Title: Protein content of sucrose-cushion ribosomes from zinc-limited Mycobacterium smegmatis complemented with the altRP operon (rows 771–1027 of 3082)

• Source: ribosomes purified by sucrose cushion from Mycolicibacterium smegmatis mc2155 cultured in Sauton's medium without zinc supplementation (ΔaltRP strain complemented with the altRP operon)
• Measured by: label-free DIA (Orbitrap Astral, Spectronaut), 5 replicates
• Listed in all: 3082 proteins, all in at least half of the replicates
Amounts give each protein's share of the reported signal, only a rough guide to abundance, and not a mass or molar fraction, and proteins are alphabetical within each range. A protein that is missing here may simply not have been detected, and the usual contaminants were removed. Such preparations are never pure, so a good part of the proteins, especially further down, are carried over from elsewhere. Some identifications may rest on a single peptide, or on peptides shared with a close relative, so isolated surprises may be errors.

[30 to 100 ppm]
• add, Adenosine deaminase [A0QT14]
• adk, Adenylate kinase [A0QSH8]
• aftC, Alpha-(1->3)-arabinofuranosyltransferase [A0QW28]
• argB, Acetylglutamate kinase [A0QYT0]
• argJ, Arginine biosynthesis bifunctional protein ArgJ [A0QYT1]
• argS, Arginine--tRNA ligase [Q9X5M0]
• bpa, Bacterial proteasome activator [A0R5Z0]
• car, Carboxylic acid reductase [A0R484]
• carA, Carbamoyl phosphate synthase small chain [A0QWS4]
• ccsB, Cytochrome c-type biogenesis protein CcsB [A0QR38]
• cinA, CinA-like protein [A0QY28]
• coaA, Pantothenate kinase [A0R2V9]
• cobK, Precorrin-6x reductase [A0QZ29]
• cobQ, Cobyric acid synthase [A0QVI7]
• cobT, Nicotinate-nucleotide--dimethylbenzimidazole phosphoribosyltransferase [A0R064]
• dapA, 4-hydroxy-tetrahydrodipicolinate synthase [A0QVT1]
• dapD, 2,3,4,5-tetrahydropyridine-2,6-dicarboxylate N-succinyltransferase [A0R2G5]
• dop, Pup deamidase/depupylase [A0QZ49]
• eccCb1, ESX-1 secretion system protein EccCb1 [A0QNJ2]
• eda, 2-dehydro-3-deoxy-phosphogluconate aldolase [A0QP88]
• egtA, Glutamate--cysteine ligase EgtA [A0R5N1]
• ehuA, Ectoine/hydroxyectoine ABC transporter, ATP-binding protein [A0R376]
• ehuD, Ectoine/hydroxyectoine ABC transporter, permease protein EhuD [A0R375]
• espG1, ESX-1 secretion-associated protein EspG1 [A0QNI7]
• fabD, Malonyl CoA-acyl carrier protein transacylase [A0R0B2]
• fadE5, Broad-specificity linear acyl-CoA dehydrogenase FadE5 [Q3L887]
• folE, GTP cyclohydrolase 1 [A0R587]
• gcvP, Glycine dehydrogenase (decarboxylating) [A0QYF7]
• glpK, Glycerol kinase [A0R726]
• guaB1, GMP reductase [A0QYE8]
• hemE, Uroporphyrinogen decarboxylase [A0QW23]
• hisG, ATP phosphoribosyltransferase [A0QZX1]
• ilvH, Acetolactate synthase small subunit [A0QUX7]
• ispG, 4-hydroxy-3-methylbut-2-en-1-yl diphosphate synthase (flavodoxin) [A0QVH9]
• katG2, Catalase-peroxidase 2 [A0QXX7]
• kstR, HTH-type transcriptional repressor KstR [A0R528]
• lnt, Apolipoprotein N-acyltransferase [A0QZ13]
• map, Methionine aminopeptidase [A0QSH9]
• menG, Demethylmenaquinone methyltransferase [A0QRH1]
• metH, Methionine synthase [A0QZX6]
• mgtE, Magnesium transporter MgtE [A0R5Q0]
• mmpl4a, Mmp14a protein [A0QPF6]
• mmpS4, MmpS4 [Q2YHI9]
• mmsA, methylmalonate-semialdehyde dehydrogenase (CoA acylating) [A0QV51]
• mprB, Signal transduction histidine-protein kinase/phosphatase MprB [A0R3I7]
• mraZ, Transcriptional regulator MraZ [A0R025]
• MSMEG_0002, 6-phosphogluconate dehydrogenase, decarboxylating [A0QND7]
• MSMEG_0007, DUF3566 domain-containing protein [A0QNE2]
• MSMEG_0092, Probable transcriptional regulatory protein [A0QNM0]
• MSMEG_0211, UvrABC system protein A [A0QNY8]
• MSMEG_0235, Probable conserved membrane protein [A0QP12]
• MSMEG_0392, Glycosyl transferase [A0QPG7]
• MSMEG_0400, Peptide synthetase [A0QPH5]
• MSMEG_0401, Non-ribosomal peptide synthase [A0QPH6]
• MSMEG_0426, Transcriptional regulator, GntR family protein [A0QPK1]
• MSMEG_0464, PN/PL/PM kinase [A0QPP0]
• MSMEG_0469, Transcriptional regulatory protein PadR [A0QPP3]
• MSMEG_0491, Transcriptional regulator, LacI family protein [A0QPR6]
• MSMEG_0549, ABC transporter, permease protein [A0QPX2]
• MSMEG_0593, LUD domain-containing protein [A0QQ16]
• MSMEG_0625, cutinase [A0QQ49]
• MSMEG_0688, alanine transaminase [A0QQA8]
• MSMEG_0698, Isoniazid inductible protein IniC [A0QQB7]
• MSMEG_0712, Transcriptional regulator, TetR family protein [A0QQD2]
• MSMEG_0788, Conserved membrane protein [A0QQK5]
• MSMEG_0810, Pyrimidine permease RutG [A0QQM7]
• MSMEG_0847, NADH-ubiquinone/plastoquinone oxidoreductase chain 4l family protein [A0QQR2]
• MSMEG_0866, DNA or RNA helicase of superfamily protein II [A0QQT2]
• MSMEG_0915, Polyphosphate kinase 2 superfamily protein [A0QQY0]
• MSMEG_0918, Transcriptional regulator, XRE family protein [A0QQY3]
• MSMEG_0923, DUF2993 domain-containing protein [A0QQY8]
• MSMEG_0926, DUF2505 domain-containing protein [A0QQZ1]
• MSMEG_0964, Pyridoxamine 5'-phosphate oxidase family protein [A0QR28]
• MSMEG_0971, Thioredoxin domain-containing protein [A0QR35]
• MSMEG_1011, Short chain dehydrogenase [A0QR74]
• MSMEG_1048, Probable enoyl-CoA hydratase [A0QRA7]
• MSMEG_1055, Hexapeptide transferase family protein [A0QRB4]
• MSMEG_1062, O-succinylbenzoic acid--CoA ligase [A0QRC0]
• MSMEG_1110, Probable conserved transmembrane protein [A0QRG6]
• MSMEG_1133, Bifunctional short chain isoprenyl diphosphate synthase [A0QRI9]
• MSMEG_1188, FHA domain-containing protein [A0QRP2]
• MSMEG_1216, ABC-type transport system periplasmic substrate-binding protein [A0QRS0]
• MSMEG_1238, Type III restriction enzyme, res subunit [A0QRU1]
• MSMEG_1265, SIR2-like domain-containing protein [A0QRW8]
• MSMEG_1279, Uncharacterized protein MSMEG_1279/MSMEI_1241 [A0QRY1]
• MSMEG_1280, Hypothetical cytosolic protein [A0QRY2]
• MSMEG_1340, UPF0336 protein MSMEG_1340 [A0QS40]
• MSMEG_1352, Hydrolase, alpha/beta fold family protein [A0QS51]
• MSMEG_1366, ABC transporter, ATP-binding protein [A0QS64]
• MSMEG_1393, Threonine rich protein [A0QS91]
• MSMEG_1419, Mitomycin antibiotics/polyketide fumonisin biosynthesis protein [A0QSB4]
• MSMEG_1513, Luciferase-like domain-containing protein [A0QSK7]
• MSMEG_1634, Probable forkhead-associated protein [A0QSX3]
• MSMEG_1652, O-acetylhomoserine sulfhydrylase [A0QSZ1]
• MSMEG_1658, Ribonuclease, putative [A0QSZ7]
• MSMEG_1751, Norsolorinic acid reductase [A0QT85]
• MSMEG_1770, CsbD-like domain-containing protein [A0QTA4]
• MSMEG_1821, Acyl-CoA dehydrogenase [A0QTF4]
• MSMEG_1950, CsbD family protein [A0QTS8]
• MSMEG_1980, Monooxygenase [A0QTV6]
• MSMEG_1996, N5,N10-methylenetetrahydromethanopterin reductase-related protein [A0QTX2]
• MSMEG_2033, Oxidoreductase, zinc-binding dehydrogenase family protein [A0QU07]
• MSMEG_2037, Luciferase-like domain-containing protein [A0QU11]
• MSMEG_2164, Transcriptional regulator, putative [A0QUD0]
• MSMEG_2175, Nitrilotriacetate monooxygenase component A [A0QUE2]
• MSMEG_2188, Integral membrane protein [A0QUF5]
• MSMEG_2248, Two-component system sensor kinase [A0QUL3]
• MSMEG_2259, Carbon starvation protein A [A0QUM3]
• MSMEG_2377, P49 protein [A0QUY1]
• MSMEG_2397, Transcriptional regulatory protein, AsnC family protein [A0QUZ9]
• MSMEG_2407, Aldo-keto reductase MSMEG_2407/MSMEI_2346 [A0QV09]
• MSMEG_2409, Alpha/beta hydrolase fold family protein [A0QV11]
• MSMEG_2458, SsuA/THI5-like domain-containing protein [A0QV60]
• MSMEG_2521, amidase [A0QVC0]
• MSMEG_2612, Serine aminopeptidase S33 domain-containing protein [A0QVL1]
• MSMEG_2615, Chelatase [A0QVL4]
• MSMEG_2623, Tat (Twin-arginine translocation) pathway signal sequence domain protein [A0QVM2]
• MSMEG_2641, Enoyl-CoA hydratase [A0QVP0]
• MSMEG_2644, Hydrolase [A0QVP3]
• MSMEG_2667, HpcH/HpaI aldolase/citrate lyase family protein, putative [A0QVR7]
• MSMEG_2761, Secreted alanine rich protein [A0QW05]
• MSMEG_2820, Uncharacterized protein [A0QW60]
• MSMEG_2919, 2-dehydropantoate 2-reductase [A0QWF0]
• MSMEG_2920, Aldo/keto reductase [A0QWF1]
• MSMEG_2941, NAD dependent epimerase/dehydratase family protein [A0QWH2]
• MSMEG_2982, Periplasmic binding protein [A0QWL3]
• MSMEG_3012, Acetyl-CoA acetyltransferases [A0QWP2]
• MSMEG_3059, Esterase [A0QWT7]
• MSMEG_3095, D-ribose-binding periplasmic protein [A0QWX3]
• MSMEG_3111, Extracellular solute-binding protein, family protein 1 [A0QWY8]
• MSMEG_3117, Cytochrome aa3 controlling protein [A0QWZ4]
• MSMEG_3132, DNA-binding protein [A0QX09]
• MSMEG_3213, site-specific DNA-methyltransferase (adenine-specific) [A0QX89]
• MSMEG_3215, ABC-type molybdenum transport system, ATPase component/photorepair protein PhrA [A0QX91]
• MSMEG_3237, ATP-binding protein [A0QXB2]
• MSMEG_3278, DUF385 domain-containing protein [A0QXF0]
• MSMEG_3297, Transcriptional regulator, CadC [A0QXH0]
• MSMEG_3303, Carboxylic ester hydrolase [A0QXH5]
• MSMEG_3306, Zinc-binding alcohol dehydrogenase [A0QXH8]
• MSMEG_3308, Universal stress protein family protein, putative [A0QXH9]
• MSMEG_3358, YaeQ protein [A0QXM7]
• MSMEG_3375, Alcohol dehydrogenase [A0QXP3]
• MSMEG_3419, Ferritin-like domain-containing protein [A0QXT5]
• MSMEG_3459, Transmembrane protein [A0QXX5]
• MSMEG_3496, MmpL4 protein [A0QY12]
• MSMEG_3507, Fructose-bisphosphate aldolase class 1 [A0QY23]
• MSMEG_3558, Carboxymethylenebutenolidase [A0QY73]
• MSMEG_3583, Monooxygenase [A0QY98]
• MSMEG_3636, Ferric iron-binding periplasmic protein of ABC transporter [A0QYF1]
• MSMEG_3638, CBS domain protein [A0QYF3]
• MSMEG_3655, ABC transporter, permease/ATP-binding protein [A0QYH0]
• MSMEG_3662, Mannose-binding lectin [A0QYH7]
• MSMEG_3677, non-specific serine/threonine protein kinase [A0QYJ2]
• MSMEG_3768, Macrolide-transport ATP-binding protein abc transporter [A0QYS4]
• MSMEG_3822, Regulatory protein GntR, HTH [A0QYX6]
• MSMEG_3851, LppI protein [A0QZ03]
• MSMEG_3855, Lipoprotein [A0QZ08]
• MSMEG_3980, Transcriptional regulator, GntR family protein [A0QZC9]
• MSMEG_4141, Luciferase-like domain-containing protein [A0QZT3]
• MSMEG_4183, Phosphoglycolate phosphatase, chromosomal [A0QZX4]
• MSMEG_4214, Glutamine amidotransferase [A0R003]
• MSMEG_4251, Cyclase/dehydrase [A0R040]
• MSMEG_4280, Short chain dehydrogenase [A0R070]
• MSMEG_4329, Propionyl-CoA carboxylase beta chain [A0R0B6]
• MSMEG_4394, LysR family protein transcriptional regulatory protein [A0R0I1]
• MSMEG_4475, LppP protein [A0R0R0]
• MSMEG_4489, Uncharacterized protein [A0R0S3]
• MSMEG_4516, 2,3-dihydroxybenzoate-AMP ligase [A0R0V0]
• MSMEG_4560, Periplasmic binding protein [A0R0Z3]
• MSMEG_4563, Puromycin N-acetyltransferase [A0R0Z5]
• MSMEG_4599, Secreted protein [A0R130]
• MSMEG_4688, Uncharacterized protein [A0R1B1]
• MSMEG_4697, Uncharacterized protein [A0R1C0]
• MSMEG_4703, Glycerol-3-phosphate acyltransferase [A0R1C6]
• MSMEG_4704, Acyltransferase family protein [A0R1C7]
• MSMEG_4708, Methyltransferase [A0R1D0]
• MSMEG_4739, Methyltransferase [A0R1G0]
• MSMEG_4742, Clavaldehyde dehydrogenase [A0R1G3]
• MSMEG_4745, ErfK/YbiS/YcfS/YnhG family protein [A0R1G6]
• MSMEG_4847, Transcriptional regulator, TetR family protein [A0R1R5]
• MSMEG_4920, Probable acetyl-CoA acetyltransferase [A0R1Y7]
• MSMEG_4924, Adenylate cyclase, family protein 3 [A0R1Z1]
• MSMEG_5005, LprC protein [A0R269]
• MSMEG_5013, DUF2510 domain-containing protein [A0R276]
• MSMEG_5046, Drug transporter [A0R2A8]
• MSMEG_5062, General stress protein 17M-like domain-containing protein [A0R2C4]
• MSMEG_5081, DUF3117 domain-containing protein [A0R2E3]
• MSMEG_5083, DivIVA domain-containing protein [A0R2E5]
• MSMEG_5221, [ribosomal protein uS5]-alanine N-acetyltransferase [A0R2S9]
• MSMEG_5257, Channel protein, hemolysin III family protein [A0R2W5]
• MSMEG_5267, Glutaryl-CoA dehydrogenase [A0R2X4]
• MSMEG_5310, SAM-dependent methyltransferase [A0R318]
• MSMEG_5401, Polyketide cyclase / dehydrase and lipid transport [A0R3A4]
• MSMEG_5429, LpqT protein [A0R3D0]
• MSMEG_5435, Putative ligase MSMEG_5435/MSMEI_5285 [A0R3D6]
• MSMEG_5447, Polyprenol-phosphate-mannose--protein mannosyltransferase [A0R3E8]
• MSMEG_5458, Acetyltransferase Pat [A0R3F9]
• MSMEG_5513, non-specific serine/threonine protein kinase [A0R3L2]
• MSMEG_5514, Lipoprotein LpqN [A0R3L3]
• MSMEG_5635, Kanamycin biosynthetic protein [A0R3Y1]
• MSMEG_5639, Enoyl-CoA hydratase [A0R3Y5]
• MSMEG_5676, citrate synthase (unknown stereospecificity) [A0R421]
• MSMEG_5705, Helicase XPB/Ssl2 N-terminal domain-containing protein [A0R450]
• MSMEG_5717, Pyridoxamine 5'-phosphate oxidase family protein [A0R462]
• MSMEG_5720, 3-hydroxyacyl-CoA dehydrogenase [A0R465]
• MSMEG_5788, Integral membrane protein [A0R4C8]
• MSMEG_5817, Bacterial SCP orthologue domain-containing protein [A0R4F7]
• MSMEG_5823, Conserved membrane-spanning protein [A0R4G3]
• MSMEG_5827, Glyoxalase family protein [A0R4G7]
• MSMEG_5829, Dyp-type peroxidase [A0R4G9]
• MSMEG_5902, ABC transporter permease [A0R4P0]
• MSMEG_6020, D-xylose-binding periplasmic protein [A0R506]
• MSMEG_6025, HNH nuclease domain-containing protein [A0R510]
• MSMEG_6032, Transcriptional regulator, TetR family protein [A0R517]
• MSMEG_6055, Uncharacterized protein [A0R540]
• MSMEG_6099, Probable conserved transmembrane protein rich in alanine [A0R582]
• MSMEG_6109, LpqG protein [A0R592]
• MSMEG_6173, Morphological differentiation-associated protein [A0R5F5]
• MSMEG_6416, Phosphoglycerate mutase family protein [A0R642]
• MSMEG_6450, Secreted protein [A0R675]
• MSMEG_6521, Sulfate/thiosulfate import ATP-binding protein CysA 2 [A0R6E6]
• MSMEG_6686, Glutaryl-CoA dehydrogenase [A0R6V6]
• MSMEG_6723, Aminobenzoate synthetase [A0R6Z3]
• MSMEG_6749, Zinc-ribbon 15 domain-containing protein [A0R719]
• MSMEG_6848, Oxidoreductase [A0R7B4]
• MSMEG_6899, Transmembrane protein [A0R7G1]
• MSMEG_6906, Hydrolase [A0R7G7]
• MSMEG_6907, MmcI protein [A0R7G8]
• MSMEG_6909, Amino acid ABC transporter, permease protein, 3-TM region, His/Glu/Gln/Arg/opine family protein [A0R7H0]
• MSMEG_6928, Secreted protein [A0R7I4]
• murD, UDP-N-acetylmuramoylalanine--D-glutamate ligase [A0R018]
• nadK, NAD kinase [A0QYQ9]
• oppD, ABC transporter, ATP-binding protein OppD [A0R260]
• pat, Aromatic amino acid aminotransferase [A0R5X8]
• pgi, Glucose-6-phosphate isomerase [A0R3N9]
• pimA, Phosphatidyl-myo-inositol mannosyltransferase [A0QWG6]
• potA, Spermidine/putrescine import ATP-binding protein PotA [A0QXF4]
• prfB, Peptide chain release factor 2 [A0QU58]
• prfC, Peptide chain release factor 3 [A0QS18]
• priA, Probable primosomal protein N' [A0QWT9]
• purA, Adenylosuccinate synthetase [A0QQH7]
• purF, Amidophosphoribosyltransferase [A0R4E0]
• purM, Phosphoribosylformylglycinamidine cyclo-ligase [A0R4D8]
• pyrH, Uridylate kinase [A0QVD9]
• recF, DNA replication and repair protein RecF [A0QND8]
• ribE, Riboflavin synthase [A0QWU9]
• rmlD, dTDP-4-dehydrorhamnose reductase [A0QTF8]
• rsfS, Ribosomal silencing factor RsfS [A0R111]
• saeB, Putative ESX-1 scaffolding and assembly protein SaeB [A0QNH5]
• serC, Phosphoserine aminotransferase [A0R429]
• smc, Chromosome partition protein Smc [A0QV25]
• thyX, Flavin-dependent thymidylate synthase [A0QVT0]
• tpiA, Triosephosphate isomerase [A0QWW4]
• trmB, tRNA (guanine-N(7)-)-methyltransferase [A0QP29]
• truA, tRNA pseudouridine synthase A [A0QSM0]
• ttfA, Trehalose monomycolate transport factor A [A0QQF4]
• tylF, Macrocin-O-methyltransferase [A0QPG3]